== Small molecules identified in dried nutmeg by LC-MS/MS ==

Dried nutmeg, the seed of the nutmeg tree, was extracted with ethanol and analysed by reverse-phase liquid chromatography with tandem mass spectrometry in positive ion mode within a survey of many foods. Compounds were named by matching fragmentation spectra to libraries.

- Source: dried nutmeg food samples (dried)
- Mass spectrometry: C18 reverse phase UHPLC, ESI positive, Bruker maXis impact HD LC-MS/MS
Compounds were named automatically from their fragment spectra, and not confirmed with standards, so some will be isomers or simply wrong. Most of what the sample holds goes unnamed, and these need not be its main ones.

- 3,4,5-Trimethoxycinnamic acid
- 3,4-Dimethyl-2,5-bis(3,4,5-trimethoxyphenyl)oxolane
- Adenine
- Fragransin B2
- Guanine
- Riboflavin
- Sinapic acid

Fragransin B2 and the bis(trimethoxyphenyl)oxolane are tetrahydrofuran lignans of the type known from nutmeg and mace. 3,4,5-Trimethoxycinnamic acid belongs to the same methoxylated phenylpropanoid family from which these lignans are built.